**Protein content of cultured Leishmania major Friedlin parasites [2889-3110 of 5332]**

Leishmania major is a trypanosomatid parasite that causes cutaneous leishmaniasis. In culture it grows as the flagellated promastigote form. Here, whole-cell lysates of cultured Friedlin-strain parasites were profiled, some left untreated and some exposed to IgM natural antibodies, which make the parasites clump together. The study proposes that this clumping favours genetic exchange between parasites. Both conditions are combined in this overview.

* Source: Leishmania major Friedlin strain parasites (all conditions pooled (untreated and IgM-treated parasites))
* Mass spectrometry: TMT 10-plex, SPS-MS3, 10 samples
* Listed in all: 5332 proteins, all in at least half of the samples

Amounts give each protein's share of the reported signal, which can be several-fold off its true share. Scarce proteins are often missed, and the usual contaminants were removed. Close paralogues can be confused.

gene	protein name	amount (ppm)
LmjF.22.1490	kinetoplastid-specific phospho-protein phosphatase, putative	43
LmjF.36.6410	Domain of unknown function (DUF4496), putative	43
LmjF.21.0970	hypothetical protein, conserved	43
LmjF.24.1950	hypothetical protein, conserved	43
LmjF.25.0890	hypothetical protein, conserved	43
LmjF.30.1990	cyclosome subunit-like protein	43
LmjF.19.1110	mitochondrial carrier protein, putative	43
LmjF.23.1730	RING-H2 zinc finger, putative	43
LmjF.09.1550	hypothetical protein, conserved	43
LmjF.32.0410	hypothetical protein, conserved	43
LmjF.33.3130	Trypsin-like peptidase domain containing protein, putative	43
LmjF.31.2980	hypothetical protein, conserved	43
LmjF.29.2250	hypothetical protein, conserved	43
LmjF.35.4125	hypothetical protein, conserved	43
LmjF.25.1790	hypothetical protein, conserved	43
LmjF.32.2890	SNAP protein, putative	43
LmjF.28.0440	hypothetical protein, conserved	43
LmjF.34.4100	MICOS complex subunit MIC34, putative	43
LmjF.32.2650	SpoU rRNA Methylase family, putative	43
LmjF.36.0370	phosphatidylinositol-4-phosphate 5-kinase-like protein	43
LmjF.31.1780	Sphingosine N-acyltransferase, putative	43
LmjF.29.2780	mitochondrial carrier protein-like protein	42
LmjF.24.0990	replication factor C, subunit 1, putative	42
LmjF.28.2850	hypothetical protein, conserved	42
LmjF.36.3890	hypothetical protein, conserved	42
LmjF.27.1780	casein kinase I-like protein	42
LmjF.34.0920	hypothetical protein, conserved	42
LmjF.11.0150	hypothetical protein, conserved	42
LmjF.36.6040	COG (conserved oligomeric Golgi) complex component, COG2/Domain of unknown function (DUF3510), putative	42
LmjF.34.0150	malate dehydrogenase, putative	42
LmjF.36.3480	Small acidic protein family, putative	42
LmjF.35.5230	tRNA (guanine-N(7)-)-methyltransferase, putative	42
LmjF.08.1130	phosphoribosylpyrophosphate synthetase	42
LmjF.17.0733	hypothetical protein, conserved	42
LmjF.29.1640	ATP-binding cassette protein subfamily H, member 2, putative	42
LmjF.06.0110	hypothetical protein, conserved	42
LmjF.12.0360	Glutathione S-transferase, N-terminal domain containing protein, putative	42
LmjF.30.3290	hypothetical protein, conserved	42
LmjF.18.0800	Ribosomal protein S8, putative	42
LmjF.36.1790	5-3 exoribonuclease D, putative	42
LmjF.15.0080	hypothetical protein, conserved	42
LmjF.14.0380	Plasma-membrane choline transporter, putative	42
LmjF.10.0280	hypothetical protein, conserved	42
LmjF.29.1540	hypothetical protein, conserved	42
LmjF.17.0910	acyltransferase, putative	42
LmjF.15.0225	WD domain, G-beta repeat, putative	42
LmjF.25.1290	NPL4 family, putative	42
LmjF.18.1020	hypothetical protein, unknown function	42
LmjF.32.0220	hypothetical protein, conserved	42
LmjF.23.1630	poly(A)-specific ribonuclease PARN, putative	42
LmjF.13.1160	calmodulin, putative	42
LmjF.21.1567	peroxidase, putative	42
LmjF.26.1620	CDP-DAG synthase, putative	42
LmjF.06.0610	carbonic anhydrase family protein, putative	42
LmjF.26.2060	Protein kinase domain containing protein, putative	42
LmjF.26.2580	hypothetical protein, conserved	42
LmjF.21.0835	hypothetical protein, conserved	41
LmjF.30.1070	Flavinator of succinate dehydrogenase, putative	41
LmjF.32.3830	hypothetical protein, conserved	41
LmjF.34.1030	EF-hand domain pair, putative	41
LmjF.21.0100	hypothetical protein, conserved	41
LmjF.34.0815	Transcription factor Pcc1, putative	41
LmjF.14.0650	fatty acid elongase, putative	41
LmjF.19.0350	lipoic acid synthetase, mitochondrial precursor, putative	41
LmjF.18.1490	chaperone protein DnaJ, putative	41
LmjF.32.0090	hypothetical protein, conserved	41
LmjF.27.2190	Vitamin K epoxide reductase family, putative	41
LmjF.32.0620	hypothetical protein, conserved	41
LmjF.34.2760	hypothetical protein, conserved	41
LmjF.35.5320	SAC3/GANP/Nin1/mts3/eIF-3 p25 family, putative	41
LmjF.30.1400	WD domain, G-beta repeat, putative	41
LmjF.26.0590	spliced leader RNA PSE-promoter transcription factor, putative	41
LmjF.36.4420	60S ribosomal protein L22, putative	41
LmjF.11.0130	NGG1 interacting factor 3-like protein	41
LmjF.14.0030	hypothetical protein, conserved	41
LmjF.36.4390	gamma-tubulin complex component 2	41
LmjF.18.0380	hypothetical protein, conserved	41
LmjF.28.0880	hypothetical protein, conserved	41
LmjF.13.1460	programmed cell death 6 protein-like protein	41
LmjF.19.1210	Fcf1, putative	41
LmjF.27.2600	hypothetical protein, conserved	41
LmjF.16.0390	XRN 5-3 exonuclease N-terminus, putative	41
LmjF.34.0050	Cleft lip and palate transmembrane protein 1 (CLPTM1), putative	41
LmjF.28.2330	Cactus-binding C-terminus of cactin protein, putative	41
LmjF.25.0090	Qc-SNARE protein, putative	41
LmjF.32.1970	ribosome biogenesis protein TSR3, putative	41
LmjF.32.0930	FAD dependent oxidoreductase, putative	41
LmjF.36.4860	hypothetical protein, conserved	41
LmjF.36.5090	Casein kinase II subunit beta, putative	40
LmjF.32.1050	vacuolar sorting-like protein	40
LmjF.24.1800	hypothetical protein, conserved	40
LmjF.17.0630	hypothetical protein, unknown function	40
LmjF.30.1680	CRAL/TRIO domain containing protein, putative	40
LmjF.32.2850	CS domain/TPR repeat/Tetratricopeptide repeat, putative	40
LmjF.32.3030	chaperone protein DnaJ, putative	40
LmjF.16.1510	hypothetical protein, conserved	40
LmjF.25.0260	Dynein light chain 1, cytoplasmic, putative	40
LmjF.08.0090	adaptor complex protein (AP) 3 delta subunit 1, putative	40
LmjF.10.0385	folate/biopterin transporter, putative	40
LmjF.36.2110	chaperone protein DnaJ, putative	40
LmjF.35.0150	hypothetical protein, conserved	40
LmjF.04.0920	hypothetical protein	40
LmjF.30.2100	hypothetical protein, conserved	40
LmjF.09.1040	phospholipid:diacylglycerol acyltransferase, putative	40
LmjF.32.2020	cop-coated vesicle membrane protein p24 precursor, putative	40
LmjF.36.0040	N-acetylglucosamine-6-phosphate deacetylase-like protein	40
LmjF.21.0390	hypothetical protein, conserved	40
LmjF.15.0120	mitochondrial carrier protein, putative	40
LmjF.29.2680	3,5-cyclic nucleotide phosphodiesterase, putative	40
LmjF.34.2930	hypothetical protein, conserved	40
LmjF.20.1530	cell division cycle protein-like protein	40
LmjF.36.0110	hypothetical protein, conserved	40
LmjF.34.0390	hypothetical protein, unknown function	40
LmjF.26.0300	aminopeptidase-like protein	40
LmjF.01.0590	mitochondrial RNA editing ligase 1	40
LmjF.16.1390	EMG1/NEP1 methyltransferase, putative	39
LmjF.21.0200	major vault protein-like protein	39
LmjF.30.1930	succinyl-coa:3-ketoacid-coenzyme a transferase- like protein	39
LmjF.26.1940	Thioesterase-like superfamily, putative	39
LmjF.26.1060	RNA recognition motif. (a.k.a. RRM, RBD, or RNP domain), putative	39
LmjF.36.6800	CG1104 protein-like protein	39
LmjF.36.6470	mitogen-activated protein kinase 1, putative	39
LmjF.28.2360	hypothetical protein, conserved	39
LmjF.35.1980	hypothetical protein, conserved	39
LmjF.05.0480	monocarboxylate transporter-like protein	39
LmjF.35.2500	hypothetical protein, conserved	39
LmjF.36.2370	base J-associated glucosyltransferase	39
LmjF.33.0190	hypothetical protein, conserved	39
LmjF.36.0130	PUB domain containing protein, putative	39
LmjF.33.1780	hypothetical protein, conserved	39
LmjF.24.0940	Archaic Translocase of outer membrane 14 kDa subunit, putative	39
LmjF.23.1320	YceI-like domain containing protein, putative	39
LmjF.21.0735	MICOS complex subunit MIC10-1, putative	39
LmjF.36.5970	Flagellum attachment zone protein 5	39
LmjF.25.2190	DnaJ domain/Zinc-finger double-stranded RNA-binding, putative	39
LmjF.25.2090	hypothetical protein, conserved	39
LmjF.36.5300	hypothetical protein, conserved	39
LmjF.19.1540	choline/Carnitine o-acyltransferase-like protein	39
LmjF.34.0400	hypothetical protein, conserved	39
LmjF.20.1440	hypothetical protein, conserved	39
LmjF.34.4170	Zinc knuckle, putative	39
LmjF.36.2600	cyclin-e binding protein 1-like protein	39
LmjF.12.0450	hypothetical protein, unknown function	39
LmjF.29.1900	hypothetical protein, conserved	39
LmjF.10.0600	ABC1 family, putative	39
LmjF.30.0735	heat shock protein grpe	38
LmjF.13.0920	hypothetical protein, conserved	38
LmjF.21.1120	U4/U6 small nuclear ribonuclear protein, putative	38
LmjF.32.2430	NOL1/NOP2/sun family, putative	38
LmjF.04.1130	cytochrome c oxidase assembly factor, putative	38
LmjF.03.0090	DNA primase large subunit, putative	38
LmjF.32.0170	U2 small nuclear ribonucleoprotein 40K, putative	38
LmjF.13.1200	hypothetical protein, conserved	38
LmjF.34.0330	deoxyhypusine synthase	38
LmjF.32.2620	Complex1_LYR-like, putative	38
LmjF.25.0520	RNA-binding protein, putative	38
LmjF.09.0820	hypothetical protein, conserved	38
LmjF.26.2400	peroxisomal membrane protein 4, putative	38
LmjF.33.0910	hypothetical protein, conserved	38
LmjF.20.0950	conserved protein, unknown function	38
LmjF.36.5050	32 kDa ER-associated protein, putative	38
LmjF.04.0860	hypothetical protein, conserved	38
LmjF.36.1950	DNA mismatch repair protein MSH6, putative	38
LmjF.28.2040	DPCD protein family, putative	38
LmjF.34.2810	Carboxypeptidase-like protein	38
LmjF.35.3925	hypothetical protein, conserved	38
LmjF.30.3060	kinesin, putative	38
LmjF.16.0060	peroxisome assembly protein, putative	38
LmjF.32.2490	hypothetical protein, conserved	38
LmjF.03.0710	Aminoacyl-tRNA editing domain containing protein, putative	38
LmjF.32.3790	cyclin-dependent kinase regulatory subunit	38
LmjF.21.1561	hypothetical protein, conserved	38
LmjF.30.3015	Lsm5p, putative	38
LmjF.28.0340	hypothetical protein, conserved	38
LmjF.30.1660	Protein of unknown function (DUF1077), putative	38
LmjF.35.0860	hypothetical protein, conserved	37
LmjF.28.0850	DNA replication licensing factor MCM2, putative	37
LmjF.35.2300	hypothetical protein, conserved	37
LmjF.02.0010	phosphoglycan beta 1,3 galactosyltransferase 3	37
LmjF.34.3120	lipophosphoglycan biosynthetic protein (lpg2)	37
LmjF.29.2730	START domain containing protein, putative	37
LmjF.16.1660	Flagellar Member 3	37
LmjF.26.2600	hypothetical protein, conserved	37
LmjF.27.0690	hypothetical protein, unknown function	37
LmjF.13.0860	hypothetical protein, conserved	37
LmjF.31.0310	CRAL/TRIO domain containing protein, putative	37
LmjF.32.1830	iron superoxide dismutase, putative	37
LmjF.27.1420	choline kinase	37
LmjF.24.1125	hypothetical protein, conserved	37
LmjF.20.1360	exosome-associated protein 1, putative	37
LmjF.32.0160	hypothetical protein, unknown function	37
LmjF.29.0390	RNA binding protein, putative	37
LmjF.27.2210	kinetoplastid-specific dual specificity phosphatase, putative	37
LmjF.25.0740	DNA repair protein, putative	37
LmjF.13.1370	Sin-like protein conserved region, putative	37
LmjF.35.0160	hypothetical protein, conserved	37
LmjF.28.0270	phosphoadenosine phosphosulfate reductase-like protein	37
LmjF.06.0720	YEATS family, putative	37
LmjF.15.0810	peroxisomal membrane protein (Pex16), putative	37
LmjF.33.0600	hypothetical protein, conserved	37
LmjF.31.0950	sodium stibogluconate resistance protein, putative	37
LmjF.29.2090	AAA domain containing protein, putative	37
LmjF.36.4280	hypothetical protein, conserved	37
LmjF.07.0020	Isy1-like splicing family, putative	37
LmjF.34.2260	ATP-dependent RNA helicase-like protein	37
LmjF.29.2210	leucine-rich repeat-containing protein	36
LmjF.19.1330	glycerol uptake protein, putative	36
LmjF.36.3350	hypothetical protein, conserved	36
LmjF.33.2930	Present in the outer mitochondrial membrane proteome 22	36
LmjF.22.1450	cyclophilin 6, putative	36
LmjF.30.0200	hypothetical protein, conserved	36
LmjF.17.1040	hydrolase-like protein	36
LmjF.16.1080	hypothetical protein, conserved	36
LmjF.22.0580	rer1 family-like protein	36
LmjF.33.1090	guanylate kinase, putative	36
LmjF.14.1140	hypothetical protein, conserved	36
LmjF.24.0750	hypothetical protein, conserved	36
LmjF.35.0320	serine palmitoyltransferase, putative	36
LmjF.25.0920	Histone RNA hairpin-binding protein RNA-binding domain containing protein, putative	36
LmjF.30.1000	Protein kinase B, putative	36
LmjF.03.0070	hypothetical protein, conserved	36
LmjF.15.1030	SKIP/SNW domain containing protein, putative	36